## Mus musculus As3mt (Arsenite methyltransferase) [Q91WU5]

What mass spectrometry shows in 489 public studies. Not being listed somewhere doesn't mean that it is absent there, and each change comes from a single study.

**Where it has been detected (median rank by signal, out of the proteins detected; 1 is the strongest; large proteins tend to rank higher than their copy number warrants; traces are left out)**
- NSC-34 cells — no. 440 of 6300 (1 study)
- glomeruli — no. 730 of 9700 (1 study)
- MIN6 cells — no. 590 of 5600 (2 studies, 140 to 1000)
- kidney glomerulus — no. 890 of 8800 (1 study)
- pancreatic islets — no. 780 of 5700 (6 studies, 640 to 1000)
- podocytes — no. 630 of 3500 (1 study)
- cardiomyocytes — no. 720 of 3900 (2 studies, 700 to 740)
- ML-1 cells — no. 980 of 7000 (1 study)
- glomerular endothelial cells — no. 770 of 4000 (1 study)
- diaphragm — no. 960 of 6100 (1 study)
- microglia — no. 990 of 6100 (8 studies, middle half 920 to 1100)
- natural killer cells — no. 860 of 4600 (1 study)
- kidney tubules — no. 1000 of 6100 (2 studies, 960 to 1100)
- neural retina — no. 1100 of 6200 (2 studies, 870 to 1200)
- muscle — no. 790 of 3500 (2 studies, 700 to 890)
- astrocytes — no. 1100 of 6200 (1 study)
- liver sinusoidal endothelial cells — no. 1100 of 6500 (1 study)
- lens fiber cells — no. 660 of 2300 (1 study)
- rectus femoris muscle — no. 720 of 2700 (1 study)
- glomerulus — no. 920 of 4200 (5 studies, 600 to 2200)
- pancreatic beta cells — no. 750 of 2700 (2 studies, 500 to 1000)
- distal colon — no. 1100 of 6000 (1 study)
- mesangial cells — no. 870 of 3500 (1 study)
- liver — no. 1000 of 4800 (90 studies, middle half 830 to 1300)
- right ventricle — no. 1100 of 4800 (4 studies, 1000 to 1600)
- kidney — no. 1100 of 5100 (27 studies, middle half 880 to 1300)
- jejunum — no. 1200 of 5400 (3 studies, 1000 to 2200)
- forebrain — no. 1400 of 7600 (1 study)
- right atrium — no. 1200 of 5500 (2 studies, 1100 to 1400)
- cortical GFP-negative cells — no. 1000 of 3900 (2 studies, 770 to 1300)
- quadriceps muscle — no. 930 of 3100 (3 studies, 660 to 1200)
- left ventricle — no. 1200 of 4800 (5 studies, 970 to 1700)
- cecum — no. 1100 of 4200 (1 study)
- left atrium — no. 1200 of 5300 (2 studies, 1100 to 1400)
- urine — no. 780 of 2000 (1 study)
- ovary — no. 1500 of 6900 (2 studies, 1300 to 1600)
- colon epithelial cells — no. 1300 of 5800 (4 studies, 1000 to 1900)
- lineage-negative bone marrow cells — no. 1100 of 4000 (1 study)
- colon epithelium (Mus musculus with Citrobacter rodentium) — no. 1400 of 6300 (1 study)
- type II pneumocytes — no. 710 of 1600 (1 study)
- preMegE bone marrow progenitors — no. 1200 of 4200 (1 study)
- cortex — no. 1500 of 6700 (1 study)
- blood myeloid cells — no. 1400 of 6000 (1 study)
- blood progenitor cells — no. 1600 of 8300 (1 study)
- ileum — no. 1400 of 6100 (1 study)
- proximal colon — no. 1400 of 5900 (1 study)
- intestine — no. 1500 of 6000 (4 studies, 550 to 2500)
- orthotopic ovarian tumor — no. 580 of 930 (1 study)
- cortical thymic epithelial cells — no. 1000 of 2900 (1 study)
- heart left ventricle — no. 1000 of 2900 (7 studies, 600 to 1100)
- hematopoietic stem cells — no. 750 of 1500 (3 studies, 680 to 1300)
- LSK hematopoietic stem and progenitor cells — no. 750 of 1500 (1 study)
- somites — no. 1700 of 7500 (1 study)
- heart — no. 1200 of 3900 (29 studies, middle half 1100 to 1500)
- marginal zone B cells — no. 1400 of 4900 (1 study)
- splenic marginal zone B cells — no. 1400 of 4900 (1 study)
- liver endothelial cells — no. 1300 of 4100 (1 study)
- MH22a cells — no. 1600 of 6300 (1 study)
- bone marrow inflammatory monocytes — no. 1700 of 6700 (1 study)
- RAW264.7 cells — no. 1500 of 5300 (3 studies, 1100 to 1800)
- spinal cord macrophages — no. 1900 of 8400 (1 study)
- AML cells — no. 1500 of 5600 (1 study)
- Neuro-2a cells — no. 1500 of 5200 (4 studies, 1300 to 2600)
- peritoneal mast cells — no. 1400 of 4700 (1 study)
- intestinal crypts — no. 1300 of 3800 (2 studies, 510 to 2100)
- skeletal muscle — no. 1300 of 3600 (13 studies, middle half 1300 to 1500)
- colonic mucus — no. 830 of 1500 (1 study)
- colon — no. 1300 of 3300 (12 studies, middle half 960 to 1400)
- anterior presomitic mesoderm — no. 1900 of 7500 (1 study)
- thymus — no. 1900 of 7800 (3 studies, 1200 to 2300)
- brain endothelial cells — no. 1400 of 4300 (5 studies, 980 to 2600)
- colon (Mus musculus with Citrobacter rodentium) — no. 1500 of 4700 (1 study)
- fetal liver HSPCs — no. 1400 of 3800 (1 study)
- embryo — no. 1700 of 5700 (1 study)
- retina — no. 1200 of 3100 (15 studies, middle half 940 to 1400)
- spleen B cells — no. 1700 of 5900 (2 studies, 1400 to 2100)
- large intestine — no. 1900 of 7300 (1 study)
- cardiac outflow tract — no. 1800 of 6200 (1 study)
- dentate gyrus — no. 1600 of 4700 (1 study)
- gastrocnemius muscle — no. 1300 of 3400 (4 studies, 970 to 1600)
- peritoneal exudate cells — no. 1600 of 4700 (1 study)
- soleus muscle — no. 1600 of 4500 (6 studies, 530 to 1800)
- lens — no. 1300 of 3100 (2 studies, 1000 to 1500)
- cultured microglia — no. 2000 of 7000 (1 study)
- hepatocytes — no. 1500 of 3900 (5 studies, 580 to 3900)
- colon enterocytes — no. 910 of 1500 (1 study)
- thalamus — no. 2200 of 8800 (1 study)
- small intestine — no. 1800 of 6000 (2 studies, 1700 to 1900)
- mini-oocytes — no. 1900 of 6000 (1 study)
- Y1 cells — no. 1400 of 3400 (1 study)
- hypothalamus — no. 1900 of 6200 (6 studies, 1200 to 2500)
- peritoneal macrophages — no. 2000 of 6800 (1 study)
- frontal cortex — no. 1800 of 5400 (2 studies, 1400 to 2200)
- posterior presomitic mesoderm — no. 2100 of 7400 (1 study)
- Paneth cells — no. 1700 of 4600 (1 study)
- activated B cells — no. 2200 of 7800 (2 studies, 1700 to 2700)
- lung — no. 1900 of 5700 (19 studies, middle half 1600 to 2100)
- Paneth cells (Mus musculus with Salmonella enterica) — no. 1700 of 4600 (1 study)
- heart infarct border zone — no. 1400 of 2900 (1 study)
- spinal cord — no. 1900 of 5300 (2 studies, 1100 to 2600)
- circle of Willis — no. 1600 of 4000 (1 study)
- peripheral nerve — no. 1400 of 2900 (1 study)
- colon absorptive progenitor cells — no. 1000 of 1600 (1 study)
- olfactory bulb — no. 1900 of 5200 (2 studies, 1800 to 2000)
- calvaria — no. 1700 of 4600 (1 study)
- colon crypt stem cells — no. 1000 of 1600 (1 study)
- nucleus pulposus — no. 1700 of 4300 (1 study)
- preosteoclasts — no. 1900 of 5600 (1 study)
- inhibitory forebrain neurons — no. 1600 of 3800 (1 study)
- lung neutrophils — no. 1600 of 4000 (2 studies, 1400 to 1800)
- intestinal epithelial cells — no. 2200 of 7300 (1 study)
- B cells — no. 2100 of 6000 (3 studies, 1500 to 2400)
- forearm bone — no. 2100 of 6400 (1 study)
- neuroblastoma tumor — no. 2400 of 8200 (2 studies, 1700 to 3200)
- bone marrow neutrophils — no. 1700 of 4000 (3 studies, 630 to 1900)
- primary hepatocytes — no. 1900 of 4900 (2 studies, 1500 to 2400)
- tibialis anterior muscle — no. 1300 of 2400 (2 studies, 930 to 1800)
- cortical astrocytes — no. 2200 of 6500 (1 study)
- cerebrospinal fluid — no. 1400 of 2500 (2 studies)
- femur — no. 2200 of 6200 (1 study)
- ventral tegmental area — no. 1600 of 3200 (1 study)
- embryo head — no. 2400 of 7400 (1 study)
- spleen — no. 2200 of 6300 (12 studies, middle half 1500 to 2700)
- small intestine epithelium — no. 1900 of 4200 (2 studies, 1400 to 2300)
- visceral adipose tissue — no. 2300 of 6300 (2 studies, 1400 to 3100)
- sublingual gland — no. 1800 of 3900 (1 study)
- spleen T cells — no. 1700 of 3300 (1 study)
- alveolar type 2 cells — no. 1800 of 3700 (1 study)
- pelvis — no. 2200 of 6100 (1 study)
- naive CD4+ T cells — no. 1900 of 4500 (1 study)
- splenic red pulp macrophages — no. 2300 of 6400 (1 study)
- bone marrow — no. 2600 of 7600 (2 studies, 2400 to 2700)
- prostate — no. 1600 of 3100 (2 studies, 1500 to 1800)
- intestinal organoids — no. 2000 of 4600 (3 studies, 1300 to 2000)
- striatum — no. 2300 of 6100 (6 studies, 160 to 4800)
- bone marrow pro/pre-B cells — no. 1900 of 4200 (1 study)
- muscle-tendon junction — no. 1800 of 3400 (1 study)
- epididymal white adipose tissue — no. 2200 of 5500 (4 studies, 1800 to 2900)
- midbrain — no. 2200 of 5100 (1 study)
- subcutaneous adipose tissue — no. 2400 of 6200 (2 studies, 1300 to 3600)
- head — no. 2400 of 5800 (1 study)
- submandibular gland — no. 1900 of 3900 (1 study)
- abscess interface (Mus musculus with Staphylococcus aureus) — no. 1500 of 2200 (1 study)
- prefrontal cortex — no. 2500 of 6200 (3 studies, 2000 to 3700)
- pancreatic epithelial cells — no. 2400 of 5400 (1 study)
- nucleus accumbens — no. 2400 of 5400 (1 study)
- testis — no. 2500 of 5900 (7 studies, 2100 to 3600)
- stomach — no. 2900 of 7700 (3 studies, 2900 to 3300)
- preCFU-E bone marrow progenitors — no. 2200 of 4400 (1 study)
- CD8+ T cells — no. 2800 of 6900 (6 studies, 1600 to 5000)
- brain — no. 2600 of 6000 (27 studies, middle half 2100 to 3300)
- round spermatids — no. 2700 of 6100 (2 studies, 1900 to 3400)
- gonadal adipose tissue — no. 2700 of 6400 (1 study)
- blood basophils — no. 2100 of 3700 (1 study)
- pancreatic cancer organoids — no. 2500 of 5100 (1 study)
- bone marrow monocytes — no. 2200 of 4100 (1 study)
- sciatic nerve — no. 2600 of 5500 (6 studies, 1700 to 3900)
- subcutaneous white adipose tissue — no. 2800 of 6100 (3 studies, 2200 to 3200)
- alveolar macrophages — no. 2300 of 4000 (1 study)
- lung tumor — no. 2600 of 5000 (2 studies, 2500 to 2700)
- muscle stem cells — no. 2800 of 5900 (2 studies, 1800 to 3700)
- adipose tissue — no. 3000 of 6500 (1 study)
- retinal progenitor cells — no. 2500 of 4700 (1 study)
- gastric epithelial cells — no. 2400 of 4400 (1 study)
- J774A.1 cells — no. 2900 of 5900 (1 study)
- brown adipose tissue — no. 2700 of 5300 (6 studies, 2100 to 3100)
- synovial fluid cells — no. 2200 of 3100 (1 study)
- naive CD8+ T cells — no. 2700 of 4700 (2 studies, 2100 to 3400)
- thoracic aorta — no. 3500 of 7900 (1 study)
- bone marrow-derived macrophages — no. 3200 of 6500 (3 studies, 1400 to 3400)
- activated splenocytes — no. 2800 of 5000 (1 study)
- embryonic stem cells — no. 3100 of 5900 (12 studies, middle half 2700 to 3600)
- CD4+ T cells — no. 3400 of 7100 (4 studies, 2200 to 4100)
- CGR8 cells — no. 3100 of 6000 (1 study)
- E0771 cells — no. 3200 of 6000 (1 study)
- Th2 cells — no. 3600 of 7200 (1 study)
- gonadal white adipocytes — no. 3700 of 7600 (1 study)
- pluripotent stem cells — no. 3600 of 7000 (1 study)
- hippocampus — no. 3200 of 5400 (14 studies, middle half 2200 to 3600)
- activated CD4+ T cells — no. 2900 of 4600 (2 studies, 2700 to 3200)
- LLC cells — no. 3200 of 5500 (1 study)
- T cells — no. 3500 of 6500 (2 studies, 2800 to 4200)
- cerebral cortex — no. 3600 of 6800 (7 studies, 2200 to 4700)
- full-grown oocytes — no. 2900 of 4200 (1 study)
- dorsal root ganglion — no. 4000 of 7900 (3 studies, 2500 to 4200)
- neocortex — no. 3300 of 5100 (1 study)
- leukemia stem cells — no. 3600 of 6100 (2 studies, 2400 to 4700)
- cerebellum — no. 3700 of 6600 (5 studies, 1700 to 3800)
- fibroblasts — no. 4200 of 7900 (1 study)
- pancreas — no. 4100 of 7400 (2 studies, 3900 to 4300)
- gastruloids — no. 3400 of 5000 (1 study)
- calvarial osteoblasts — no. 3300 of 4800 (1 study)
- lymph node T cells — no. 4300 of 7000 (1 study)
- lung fibroblasts — no. 4300 of 7100 (1 study)
- spermatogonia — no. 4400 of 7300 (1 study)
- cytotoxic T cells — no. 4400 of 6800 (2 studies, 4300 to 4400)
- mammary xenograft tumor (Homo sapiens with Mus musculus) — no. 4800 of 8100 (1 study)
- primary myoblasts — no. 4200 of 6000 (1 study)

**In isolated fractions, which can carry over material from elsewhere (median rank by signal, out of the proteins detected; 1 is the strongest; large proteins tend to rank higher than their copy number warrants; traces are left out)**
- MIN6 cells, culture medium — no. 140 of 1100 (1 study)
- MH-S cells, extracellular vesicles — no. 440 of 4300 (1 study)
- liver, post-nuclear supernatant — no. 500 of 3800 (1 study)
- primary hepatocytes, culture medium — no. 600 of 2900 (1 study)
- skeletal muscle, cytosol — no. 440 of 1500 (1 study)
- liver, cytoplasm — no. 930 of 6600 (1 study)
- retina outer nuclear layer, outer nuclear layer — no. 660 of 3200 (1 study)
- retina photoreceptor segments, photoreceptor segments — no. 660 of 3000 (1 study)
- kidney, nuclear extract — no. 1100 of 7200 (1 study)
- brain microvessels, microvascular fragments — no. 1200 of 9100 (1 study)
- gastrocnemius muscle, soluble fraction — no. 980 of 4300 (1 study)
- liver, nuclear extract — no. 1300 of 6500 (1 study)
- heart, membranes — no. 1200 of 4900 (1 study)
- heart left ventricle, soluble fraction — no. 1100 of 3800 (1 study)
- lung, nuclear extract — no. 1600 of 7400 (1 study)
- bone marrow, cytoplasm — no. 1600 of 7300 (1 study)
- bone marrow neutrophils, neutrophil extracellular traps — no. 1300 of 4600 (1 study)

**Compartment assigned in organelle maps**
- cytoplasm — liver

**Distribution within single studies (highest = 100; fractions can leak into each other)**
- kidney 100, liver 94, brain 40
- thymus 100, kidney 78, spleen 54, lung 35
- microglia 100, cultured microglia 25
- liver 100, kidney 87, brain 35
- kidney 100, large intestine 74, small intestine 67, liver 66, down to brain 30
- dorsal spinal cord 100, sciatic nerve 78, dorsal root ganglion 76, paw skin 32
- fractions of neural stem cells: cytosol 100, whole 56, nucleus 16
- septum 100, tectum 100, striatum 84, cerebellum 76, down to hippocampus 41

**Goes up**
- splenic CD23+ B cells from mice, purified and stimulated in vitro | TLR9 ligand added vs none, in Rock1 knockout B cells stimulated with anti-IgM and anti-CD40 | 1.3-fold (n=4)
- interscapular brown adipose tissue of mice | high-fat diet vs normal chow diet | 1.4-fold (n=4)
- CD8 T cells sorted from lymph nodes of P14 TCR-transgenic mice after in vitro peptide stimulation | PD184352 (2 uM) vs no inhibitor, both GP33-stimulated for 24 h | 1.6-fold (n=3)
- corpus callosum of mice | lysolecithin lesion at 14 dpi vs no injection | 1.8-fold (n=5)
- mini-gut organoids grown from mouse Lgr5+ intestinal stem cells in Matrigel | differentiated enterocyte-like state (Wnt inhibition with IWP-2) vs crypt-like state (Wnt stimulation with CHIR99021) | 2.1-fold (n=3)
- mini-gut organoids grown in Matrigel from mouse Lgr5+ intestinal stem cells | differentiated (Wnt inhibition, IWP-2) vs crypt-like (Wnt stimulation, CHIR99021) | 2.1-fold (n=3)
- kidney of C57BL/6J mice | 4 weeks vs 1 week of age | 1.5-fold (n=10)
- whole lenses of postnatal day 1 C57BL/6J mice vs whole lenses of embryonic day 15.5 C57BL/6J mice | postnatal day 1 vs embryonic day 15.5, wild type | 1.3-fold (n=3)
- liver of C57BL/6N-background mice | Apc/Smad4 intestinal cancer cachexia vs wild-type littermates, males | 1.4-fold (n=2)
- liver of BALB/c nude mice | SEKI melanoma xenograft cachexia vs tumour-free controls, females | 1.4-fold (n=2)
- liver of BALB/c nude mice | SEKI melanoma xenograft cachexia vs tumour-free controls, males | 1.6-fold (n=2)
- liver of C57BL/6J mice | 4 weeks vs 1 week of age | 1.8-fold (n=10)
- liver of adult male CD2F1 mice | C26 tumour-bearing cachexia vs PBS control, both vehicle-treated | 2-fold (n=4)
- quiescent primary lung fibroblasts from mice, grown to confluence in culture | 450 mOsm/l medium vs 350 mOsm/l control, both at 37 °C | 1.4-fold (n=2)
- allograft tumors of mouse melanoma cells grown in C57BL/6 mice | Ndufs4 knockout vs non-targeting control | 1.4-fold (n=4)
- SILAC heavy-labelled mouse MIN6 insulinoma cells | lean-mouse adipocyte EVs (ultracentrifugation) vs vehicle | 1.7-fold (n=4)
- SILAC heavy-labelled mouse MIN6 insulinoma cells | obese-mouse adipocyte EVs (ultracentrifugation) vs vehicle | 1.6-fold (n=4)
- oocyte-like cells (mini-oocytes) induced in culture from mouse embryonic stem cells vs fully grown oocytes collected from ovaries of mice | 4F mini-oocytes (day 21) vs in vivo fully grown oocytes | 4.1-fold (n=3)
- oocyte-like cells (mini-oocytes) induced in culture from mouse embryonic stem cells vs fully grown oocytes collected from ovaries of mice | 8F mini-oocytes (day 21) vs in vivo fully grown oocytes | 3-fold (n=3)
- sorted male germ cells from mouse testis | zygotene vs leptotene spermatocytes | 2.5-fold (n=3)
- sorted male germ cells from mouse testis | early pachytene vs zygotene spermatocytes | 2.3-fold (n=3)
- spleen of C57BL/6J mice | 4 weeks vs 1 week of age | 1.8-fold (n=10)

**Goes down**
- primary B cells from mouse lymph nodes | activated vs naive | 1.6-fold (n=3)
- B cells purified from lymph nodes of adult C57BL/6 mice | anti-IgM (40 h) vs naive | 1.7-fold (n=3)
- B cells purified from lymph nodes of adult C57BL/6 mice | anti-IgM + anti-CD40 (40 h) vs naive | 2-fold (n=3)
- B cells purified from lymph nodes of adult C57BL/6 mice | anti-IgM + anti-CD40 + IL-4 (40 h) vs naive | 2.2-fold (n=3)
- primary CD4+ T cells from mice transduced with an empty vector | CD3/CD28 activation for 48 h vs non-stimulated, empty vector | 1.7-fold (n=4)
- CD8+ T cells from wild-type mice | CD3/CD28 stimulation for 48 h vs not stimulated, Foxk1 knockout | 2.7-fold (n=4)
- EpCAM+ colonic epithelial cells sorted from distal colon of C57BL/6 mice | wild-type C. rodentium-attached cells (6 dpi) vs uninfected | 1.6-fold (n=3)
- EpCAM+ colonic epithelial cells sorted from distal colon of C57BL/6 mice | CRM12 C. rodentium-attached cells (6 dpi) vs uninfected | 1.6-fold (n=3)
- mouse embryonic stem cells (E14TG2a) differentiated towards epiblast-like cells | 48 h of epiblast-like cell induction vs untreated | 2.1-fold (n=4)
- mouse embryonic stem cells (E14TG2a) differentiated towards epiblast-like cells | 72 h of epiblast-like cell induction vs untreated | 2.1-fold (n=4)
- mouse embryonic stem cell-derived gastruloids | 48 h vs 0 h | 1.9-fold (n=3)
- mouse embryonic stem cell-derived gastruloids | 72 h vs 0 h | 2.1-fold (n=3)
- mouse embryonic stem cell-derived gastruloids | 96 h vs 0 h | 2.5-fold (n=3)
- mouse embryonic stem cell-derived gastruloids | 120 h vs 0 h | 2.3-fold (n=3)
- heart of young mice | cardiac-specific Cox10 knockout vs wild type | 1.4-fold (n=5)
- hearts of mice | AAV wild-type Rbm20 vs PBS, in wild-type mice | 2.2-fold (n=4)
- NP-40 soluble fraction of left ventricles of 14-17 week old mice | Rbm20 P635L knock-in vs wild type | 1.3-fold (n=6)
- intestinal epithelial cells isolated from the colon of mice | wild-type Citrobacter rodentium infection vs uninfected | 1.5-fold (n=2)
- livers of adult female mice after 24 h fasting | hepatocyte Tsc1 knockout with RagA GTP vs wild type | 1.3-fold (n=4)
- quiescent primary lung fibroblasts from mice, grown to confluence in culture | 32 °C vs 37 °C, both in 350 mOsm/l medium | 1.4-fold (n=2)

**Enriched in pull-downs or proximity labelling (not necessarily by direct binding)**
- streptavidin pull-downs of biotinylated proteins from cortex of adult mice with astrocyte-specific AAV expression | astrocyte TurboID pull-down vs tdTomato control pull-down, both PBS-injected | 4.5-fold (n=3)
- streptavidin pull-downs of biotinylated proteins from cortex of adult mice with astrocyte-specific AAV expression | astrocyte TurboID pull-down vs tdTomato control pull-down, both LPS-injected | 8-fold (n=3)
- affinity pull-downs from cultured mouse cells | TUBA4A pull-down vs GFP alone | 2.7-fold (n=8)
- streptavidin pull-downs of APEX2-biotinylated proteins from the striatum of adult mice with Anxa1-Cre-targeted dopamine axons | Anxa1-Cre APEX2 pull-down vs Cre-negative control, Lrrk2 G2019S vehicle | quantified only in G2019S vehicle (n=3)

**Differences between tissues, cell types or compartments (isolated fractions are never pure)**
- Mus musculus | isolated brain endothelial cells vs full brain tissue | 2.8-fold higher (n=4)
- Mus musculus | kidney vs brain | 2.5-fold higher (n=2)
- Mus musculus | kidney vs brain | 2.4-fold higher (n=2)
- hepatocytes sorted by CD73 and E-cadherin from mouse liver | lobule layer 8 vs lobule layer 1 | 4.1-fold higher (n=5)
- Mus musculus | liver vs brain | 2.4-fold higher (n=2)
- Mus musculus | liver vs brain | 2.8-fold higher (n=2)
- Mus musculus | lung vs kidney | 2.4-fold lower (n=3)
- Mus musculus nuclear extract | lung vs liver, ZT10 | 3.8-fold lower (n=3)
- mouse neural stem cells | nucleus vs cytosol | 6.4-fold lower (n=4)
- Mus musculus | pDC vs cDC1 | 2.4-fold higher (n=4)
- Mus musculus | pDC vs cDC2 | 2.1-fold higher (n=4)
- Mus musculus | preCFU-E vs preMegE, both wild type | 3.2-fold lower (n=3)
- soleus muscle of mice, dissected into parts | tendon vs muscle-tendon junction | 2.5-fold lower (n=4)